**Proteome of parental human SUIT-2.028 pancreatic ductal adenocarcinoma cells [1-217 of 1742]**

SUIT-2.028 is a human pancreatic ductal adenocarcinoma cell line with an epithelial phenotype, grown here in RPMI with fetal bovine serum. These parental cells were never exposed to chemotherapy and served as the reference for derivatives made resistant to paclitaxel through months of stepwise drug exposure. Whole-cell lysates were digested and measured by label-free tandem mass spectrometry.

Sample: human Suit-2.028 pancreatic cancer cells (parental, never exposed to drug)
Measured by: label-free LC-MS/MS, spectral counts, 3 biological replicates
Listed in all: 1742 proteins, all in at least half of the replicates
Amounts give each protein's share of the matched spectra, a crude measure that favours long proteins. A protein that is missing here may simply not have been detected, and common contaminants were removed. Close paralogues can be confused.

1. AHNAK (Neuroblast differentiation-associated protein AHNAK) [Q09666]: 14000 ppm
2. FLNB (Filamin-B) [O75369]: 10000 ppm
3. ACTB (Actin, cytoplasmic 1) [P60709]: 9900 ppm
4. PLEC (Plectin) [Q15149]: 8900 ppm
5. FLNA (Filamin-A) [P21333]: 8800 ppm
6. HSP90AA1 (Heat shock protein HSP 90-alpha) [P07900]: 8700 ppm
7. PKM (Pyruvate kinase PKM) [P14618]: 6000 ppm
8. MYH9 (Myosin-9) [P35579]: 6000 ppm
9. CLTC (Clathrin heavy chain 1) [Q00610]: 5900 ppm
10. KRT18 (Keratin, type I cytoskeletal 18) [P05783]: 5900 ppm
11. EEF1A1 (Elongation factor 1-alpha 1) [P68104]: 5800 ppm
12. HSPA8 (Heat shock cognate 71 kDa protein) [P11142]: 5600 ppm
13. TUBA1B (Tubulin alpha-1B chain) [P68363]: 5600 ppm
14. HSPD1 (60 kDa heat shock protein, mitochondrial) [P10809]: 5400 ppm
15. ENO1 (Alpha-enolase) [P06733]: 5400 ppm
16. GAPDH (Glyceraldehyde-3-phosphate dehydrogenase) [P04406]: 5300 ppm
17. KRT8 (Keratin, type II cytoskeletal 8) [P05787]: 5000 ppm
18. DYNC1H1 (Cytoplasmic dynein 1 heavy chain 1) [Q14204]: 5000 ppm
19. PRKDC (DNA-dependent protein kinase catalytic subunit) [P78527]: 5000 ppm
20. HSPA9 (Stress-70 protein, mitochondrial) [P38646]: 4900 ppm
21. VIM (Vimentin) [P08670]: 4900 ppm
22. TUBB4B (Tubulin beta-4B chain) [P68371]: 4800 ppm
23. HSPA5 (Endoplasmic reticulum chaperone BiP) [P11021]: 4600 ppm
24. HSP90B1 (Endoplasmin) [P14625]: 4400 ppm
25. ACTN4 (Alpha-actinin-4) [O43707]: 4300 ppm
26. FASN (Fatty acid synthase) [P49327]: 4100 ppm
27. KRT19 (Keratin, type I cytoskeletal 19) [P08727]: 3700 ppm
28. GSTP1 (Glutathione S-transferase P) [P09211]: 3600 ppm
29. EEF2 (Elongation factor 2) [P13639]: 3600 ppm
30. SPTBN1 (Spectrin beta chain, non-erythrocytic 1) [Q01082]: 3600 ppm
31. HSPA4 (Heat shock 70 kDa protein 4) [P34932]: 3400 ppm
32. LMNA (Prelamin-A/C) [P02545]: 3300 ppm
33. TPI1 (Triosephosphate isomerase) [P60174]: 3300 ppm
34. HNRNPA2B1 (Heterogeneous nuclear ribonucleoproteins A2/B1) [P22626]: 3300 ppm
35. VDAC1 (Non-selective voltage-gated ion channel VDAC1) [P21796]: 3200 ppm
36. VCL (Vinculin) [P18206]: 3100 ppm
37. VCP (Transitional endoplasmic reticulum ATPase) [P55072]: 3100 ppm
38. HSP90AB1 (Heat shock protein HSP 90-beta) [P08238]: 2900 ppm
39. LRPPRC (Leucine-rich PPR motif-containing protein, mitochondrial) [P42704]: 2900 ppm
40. ATP5F1B (ATP synthase F(1) complex subunit beta, mitochondrial) [P06576]: 2800 ppm
41. LDHA (L-lactate dehydrogenase A chain) [P00338]: 2800 ppm
42. ANXA2 (Annexin A2) [P07355]: 2800 ppm
43. NCL (Nucleolin) [P19338]: 2700 ppm
44. SPTAN1 (Spectrin alpha chain, non-erythrocytic 1) [Q13813]: 2700 ppm
45. HNRNPK (Heterogeneous nuclear ribonucleoprotein K) [P61978]: 2600 ppm
46. PYGB (Glycogen phosphorylase, brain form) [P11216]: 2600 ppm
47. MYOF (Myoferlin) [Q9NZM1]: 2500 ppm
48. PGK1 (Phosphoglycerate kinase 1) [P00558]: 2500 ppm
49. HNRNPM (Heterogeneous nuclear ribonucleoprotein M) [P52272]: 2500 ppm
50. CLIC1 (Chloride intracellular channel protein 1) [O00299]: 2500 ppm
51. TKT (Transketolase) [P29401]: 2400 ppm
52. TCP1 (T-complex protein 1 subunit alpha) [P17987]: 2400 ppm
53. ALDOA (Fructose-bisphosphate aldolase A) [P04075]: 2400 ppm
54. AHNAK2 (Protein AHNAK2) [Q8IVF2]: 2400 ppm
55. AKAP12 (A-kinase anchor protein 12) [Q02952]: 2400 ppm
56. ACLY (ATP-citrate synthase) [P53396]: 2300 ppm
57. EEF1G (Elongation factor 1-gamma) [P26641]: 2300 ppm
58. NPM1 (Nucleophosmin) [P06748]: 2300 ppm
59. DHX9 (ATP-dependent RNA helicase A) [Q08211]: 2300 ppm
60. DDX21 (Nucleolar RNA helicase 2) [Q9NR30]: 2200 ppm
61. YBX1 (Y-box-binding protein 1) [P67809]: 2200 ppm
62. KHSRP (Far upstream element-binding protein 2) [Q92945]: 2200 ppm
63. DPYSL3 (Dihydropyrimidinase-related protein 3) [Q14195]: 2200 ppm
64. EIF5A (Eukaryotic translation initiation factor 5A-1) [P63241]: 2100 ppm
65. TLN1 (Talin-1) [Q9Y490]: 2100 ppm
66. NUMA1 (Nuclear mitotic apparatus protein 1) [Q14980]: 2100 ppm
67. SNRNP200 (U5 small nuclear ribonucleoprotein 200 kDa helicase) [O75643]: 2100 ppm
68. IQGAP1 (Ras GTPase-activating-like protein IQGAP1) [P46940]: 2100 ppm
69. PRDX1 (Peroxiredoxin-1) [Q06830]: 2100 ppm
70. PFN1 (Profilin-1) [P07737]: 2000 ppm
71. XRCC6 (X-ray repair cross-complementing protein 6) [P12956]: 2000 ppm
72. LDHB (L-lactate dehydrogenase B chain) [P07195]: 2000 ppm
73. AARS1 (Alanine--tRNA ligase, cytoplasmic) [P49588]: 2000 ppm
74. SYNCRIP (Heterogeneous nuclear ribonucleoprotein Q) [O60506]: 2000 ppm
75. PRPF8 (Pre-mRNA-processing-splicing factor 8) [Q6P2Q9]: 1900 ppm
76. ITGB4 (Integrin beta-4) [P16144]: 1900 ppm
77. ATP1A1 (Sodium/potassium-transporting ATPase subunit alpha-1) [P05023]: 1900 ppm
78. MDH2 (Malate dehydrogenase, mitochondrial) [P40926]: 1900 ppm
79. CALR (Calreticulin) [P27797]: 1900 ppm
80. MATR3 (Matrin-3) [P43243]: 1900 ppm
81. HNRNPL (Heterogeneous nuclear ribonucleoprotein L) [P14866]: 1900 ppm
82. HSPA1A/HSPA1B (Heat shock 70 kDa protein 1A) [P0DMV8]: 1900 ppm
83. GART (Trifunctional purine biosynthetic protein adenosine-3) [P22102]: 1900 ppm
84. RPS27A (Ubiquitin-ribosomal protein eS31 fusion protein) [P62979]: 1900 ppm
85. CCT4 (T-complex protein 1 subunit delta) [P50991]: 1900 ppm
86. PHGDH (D-3-phosphoglycerate dehydrogenase) [O43175]: 1900 ppm
87. CFL1 (Cofilin-1) [P23528]: 1800 ppm
88. PSMD1 (26S proteasome non-ATPase regulatory subunit 1) [Q99460]: 1800 ppm
89. CSE1L (Exportin-2) [P55060]: 1800 ppm
90. ATP5F1A (ATP synthase F(1) complex subunit alpha, mitochondrial) [P25705]: 1800 ppm
91. HSPH1 (Heat shock protein 105 kDa) [Q92598]: 1800 ppm
92. GDI2 (Rab GDP dissociation inhibitor beta) [P50395]: 1800 ppm
93. C1QBP (Complement component 1 Q subcomponent-binding protein, mitochondrial) [Q07021]: 1800 ppm
94. TUFM (Elongation factor Tu, mitochondrial) [P49411]: 1800 ppm
95. PDIA4 (Protein disulfide-isomerase A4) [P13667]: 1700 ppm
96. HNRNPR (Heterogeneous nuclear ribonucleoprotein R) [O43390]: 1700 ppm
97. ANXA4 (Annexin A4) [P09525]: 1700 ppm
98. MTHFD1 (C-1-tetrahydrofolate synthase, cytoplasmic) [P11586]: 1700 ppm
99. CCT8 (T-complex protein 1 subunit theta) [P50990]: 1700 ppm
100. TRIM28 (Transcription intermediary factor 1-beta) [Q13263]: 1700 ppm
101. CCT3 (T-complex protein 1 subunit gamma) [P49368]: 1700 ppm
102. GANAB (Neutral alpha-glucosidase AB) [Q14697]: 1700 ppm
103. UBA1 (Ubiquitin-like modifier-activating enzyme 1) [P22314]: 1700 ppm
104. NASP (Nuclear autoantigenic sperm protein) [P49321]: 1700 ppm
105. CCT2 (T-complex protein 1 subunit beta) [P78371]: 1600 ppm
106. HYOU1 (Hypoxia up-regulated protein 1) [Q9Y4L1]: 1600 ppm
107. SND1 (Staphylococcal nuclease domain-containing protein 1) [Q7KZF4]: 1600 ppm
108. PDIA6 (Protein disulfide-isomerase A6) [Q15084]: 1600 ppm
109. YWHAZ (14-3-3 protein zeta/delta) [P63104]: 1600 ppm
110. DPYSL2 (Dihydropyrimidinase-related protein 2) [Q16555]: 1600 ppm
111. SDHA (Succinate dehydrogenase [ubiquinone] flavoprotein subunit, mitochondrial) [P31040]: 1600 ppm
112. HNRNPA1 (Heterogeneous nuclear ribonucleoprotein A1) [P09651]: 1600 ppm
113. EIF4A1 (Eukaryotic initiation factor 4A-I) [P60842]: 1600 ppm
114. IPO5 (Importin-5) [O00410]: 1600 ppm
115. PGAM1 (Phosphoglycerate mutase 1) [P18669]: 1600 ppm
116. PPIA (Peptidyl-prolyl cis-trans isomerase A) [P62937]: 1500 ppm
117. ACTN1 (Alpha-actinin-1) [P12814]: 1500 ppm
118. HNRNPU (Heterogeneous nuclear ribonucleoprotein U) [Q00839]: 1500 ppm
119. CCT7 (T-complex protein 1 subunit eta) [Q99832]: 1500 ppm
120. PFKP (ATP-dependent 6-phosphofructokinase, platelet type) [Q01813]: 1500 ppm
121. EZR (Ezrin) [P15311]: 1500 ppm
122. HNRNPH1 (Heterogeneous nuclear ribonucleoprotein H) [P31943]: 1500 ppm
123. ILF3 (Interleukin enhancer-binding factor 3) [Q12906]: 1500 ppm
124. G3BP1 (Ras GTPase-activating protein-binding protein 1) [Q13283]: 1500 ppm
125. ATIC (Bifunctional purine biosynthesis protein ATIC) [P31939]: 1500 ppm
126. HADHA (Trifunctional enzyme subunit alpha, mitochondrial) [P40939]: 1500 ppm
127. VARS1 (Valine--tRNA ligase) [P26640]: 1500 ppm
128. P4HB (Protein disulfide-isomerase) [P07237]: 1500 ppm
129. EEF1D (Elongation factor 1-delta) [P29692]: 1500 ppm
130. CCT5 (T-complex protein 1 subunit epsilon) [P48643]: 1500 ppm
131. PLIN3 (Perilipin-3) [O60664]: 1400 ppm
132. RPL3 (Large ribosomal subunit protein uL3) [P39023]: 1400 ppm
133. PDIA3 (Protein disulfide-isomerase A3) [P30101]: 1400 ppm
134. HSPB1 (Heat shock protein beta-1) [P04792]: 1400 ppm
135. DSP (Desmoplakin) [P15924]: 1400 ppm, found in 2 of 3
136. GLUD1 (Glutamate dehydrogenase 1, mitochondrial) [P00367]: 1400 ppm
137. EFTUD2 (116 kDa U5 small nuclear ribonucleoprotein component) [Q15029]: 1400 ppm
138. TUBB (Tubulin beta chain) [P07437]: 1400 ppm
139. SF3B3 (Splicing factor 3B subunit 3) [Q15393]: 1400 ppm
140. NME1 (Nucleoside diphosphate kinase A) [P15531]: 1400 ppm
141. KIF5B (Kinesin-1 heavy chain) [P33176]: 1300 ppm
142. RPLP2 (Large ribosomal subunit protein P2) [P05387]: 1300 ppm
143. PSME1 (Proteasome activator complex subunit 1) [Q06323]: 1300 ppm
144. PPM1G (Protein phosphatase 1G) [O15355]: 1300 ppm
145. HUWE1 (E3 ubiquitin-protein ligase HUWE1) [Q7Z6Z7]: 1300 ppm
146. GCN1 (Stalled ribosome sensor GCN1) [Q92616]: 1300 ppm
147. KPNB1 (Importin subunit beta-1) [Q14974]: 1300 ppm
148. STIP1 (Stress-induced-phosphoprotein 1) [P31948]: 1300 ppm
149. RPS3 (Small ribosomal subunit protein uS3) [P23396]: 1300 ppm
150. TPR (Nucleoprotein TPR) [P12270]: 1300 ppm
151. NONO (Non-POU domain-containing octamer-binding protein) [Q15233]: 1300 ppm
152. YWHAE (14-3-3 protein epsilon) [P62258]: 1300 ppm
153. FKBP4 (Peptidyl-prolyl cis-trans isomerase FKBP4) [Q02790]: 1300 ppm
154. ANXA1 (Annexin A1) [P04083]: 1300 ppm
155. RPS4X (Small ribosomal subunit protein eS4, X isoform) [P62701]: 1300 ppm
156. CCT6A (T-complex protein 1 subunit zeta) [P40227]: 1300 ppm
157. TFRC (Transferrin receptor protein 1) [P02786]: 1300 ppm
158. MKI67 (Proliferation marker protein Ki-67) [P46013]: 1200 ppm
159. TMPO (Lamina-associated polypeptide 2, isoform alpha) [P42166]: 1200 ppm
160. EIF2S2 (Eukaryotic translation initiation factor 2 subunit 2) [P20042]: 1200 ppm
161. VDAC2 (Non-selective voltage-gated ion channel VDAC2) [P45880]: 1200 ppm
162. NPEPPS (Puromycin-sensitive aminopeptidase) [P55786]: 1200 ppm
163. PAICS (Bifunctional phosphoribosylaminoimidazole carboxylase/phosphoribosylaminoimidazole succinocarboxamide synthetase) [P22234]: 1200 ppm
164. XPO1 (Exportin-1) [O14980]: 1200 ppm
165. RARS1 (Arginine--tRNA ligase, cytoplasmic) [P54136]: 1200 ppm
166. ACACA (Acetyl-CoA carboxylase 1) [Q13085]: 1200 ppm
167. RPL4 (Large ribosomal subunit protein uL4) [P36578]: 1200 ppm
168. PSME2 (Proteasome activator complex subunit 2) [Q9UL46]: 1200 ppm
169. SF3B1 (Splicing factor 3B subunit 1) [O75533]: 1200 ppm
170. PA2G4 (Proliferation-associated protein 2G4) [Q9UQ80]: 1200 ppm
171. KTN1 (Kinectin) [Q86UP2]: 1200 ppm
172. RACK1 (Small ribosomal subunit protein RACK1) [P63244]: 1200 ppm
173. ACAT1 (Acetyl-CoA acetyltransferase, mitochondrial) [P24752]: 1200 ppm
174. WARS1 (Tryptophan--tRNA ligase, cytoplasmic) [P23381]: 1200 ppm
175. EIF3A (Eukaryotic translation initiation factor 3 subunit A) [Q14152]: 1200 ppm
176. PSMC2 (26S proteasome regulatory subunit 7) [P35998]: 1200 ppm
177. HMGA1 (High mobility group protein HMG-I/HMG-Y) [P17096]: 1200 ppm
178. RUVBL1 (RuvB-like 1) [Q9Y265]: 1200 ppm
179. PARK7 (Parkinson disease protein 7) [Q99497]: 1200 ppm
180. RPN2 (Dolichyl-diphosphooligosaccharide--protein glycosyltransferase subunit 2) [P04844]: 1100 ppm
181. EIF2S3 (Eukaryotic translation initiation factor 2 subunit 3) [P41091]: 1100 ppm
182. MARCKS (Myristoylated alanine-rich C-kinase substrate) [P29966]: 1100 ppm
183. RANBP2 (E3 SUMO-protein ligase RanBP2) [P49792]: 1100 ppm
184. PRPF19 (Pre-mRNA-processing factor 19) [Q9UMS4]: 1100 ppm
185. IMPDH2 (Inosine-5'-monophosphate dehydrogenase 2) [P12268]: 1100 ppm
186. ESYT1 (Extended synaptotagmin-1) [Q9BSJ8]: 1100 ppm
187. PSMD2 (26S proteasome non-ATPase regulatory subunit 2) [Q13200]: 1100 ppm
188. GARS1 (Glycine--tRNA ligase) [P41250]: 1100 ppm
189. EIF4G1 (Eukaryotic translation initiation factor 4 gamma 1) [Q04637]: 1100 ppm
190. DDX5 (Probable ATP-dependent RNA helicase DDX5) [P17844]: 1100 ppm
191. CACYBP (Calcyclin-binding protein) [Q9HB71]: 1100 ppm
192. H4C1 (Histone H4) [P62805]: 1100 ppm
193. YWHAQ (14-3-3 protein theta) [P27348]: 1100 ppm
194. CBR1 (Carbonyl reductase [NADPH] 1) [P16152]: 1100 ppm
195. RTN4 (Reticulon-4) [Q9NQC3]: 1100 ppm
196. MACF1 (Microtubule-actin cross-linking factor 1, isoforms 1/2/3/4/5) [Q9UPN3]: 1100 ppm
197. TPD52L2 (Tumor protein D54) [O43399]: 1100 ppm
198. COPG1 (Coatomer subunit gamma-1) [Q9Y678]: 1100 ppm
199. SFPQ (Splicing factor, proline- and glutamine-rich) [P23246]: 1100 ppm
200. AHCY (Adenosylhomocysteinase) [P23526]: 1100 ppm
201. UGDH (UDP-glucose 6-dehydrogenase) [O60701]: 1100 ppm
202. CAD (Multifunctional protein CAD) [P27708]: 1100 ppm
203. TARS1 (Threonine--tRNA ligase 1, cytoplasmic) [P26639]: 1100 ppm
204. IMMT (MICOS complex subunit MIC60) [Q16891]: 1100 ppm
205. MYBBP1A (Myb-binding protein 1A) [Q9BQG0]: 1100 ppm
206. PRDX5 (Peroxiredoxin-5, mitochondrial) [P30044]: 1100 ppm
207. USP14 (Ubiquitin carboxyl-terminal hydrolase 14) [P54578]: 1100 ppm
208. MYH10 (Myosin-10) [P35580]: 1100 ppm
209. PARP1 (Poly [ADP-ribose] polymerase 1) [P09874]: 1100 ppm
210. DDX3X (ATP-dependent RNA helicase DDX3X) [O00571]: 1100 ppm
211. TOP2A (DNA topoisomerase 2-alpha) [P11388]: 1000 ppm
212. SF3A1 (Splicing factor 3A subunit 1) [Q15459]: 1000 ppm
213. ATP2A2 (Sarcoplasmic/endoplasmic reticulum calcium ATPase 2) [P16615]: 1000 ppm
214. HSD17B4 (Peroxisomal multifunctional enzyme type 2) [P51659]: 1000 ppm
215. LMNB1 (Lamin-B1) [P20700]: 1000 ppm
216. PYGL (Glycogen phosphorylase, liver form) [P06737]: 1000 ppm
217. SLC3A2 (Amino acid transporter heavy chain SLC3A2) [P08195]: 1000 ppm

The ductal epithelial keratins 8, 18 and 19 are prominent, fitting the epithelial character of this line, while vimentin is also abundant. Glutathione S-transferase P, a detoxification enzyme often high in carcinoma cells, ranks among the leading proteins. Because spectral counts scale with protein length, very large proteins such as AHNAK, filamins and plectin appear at the top.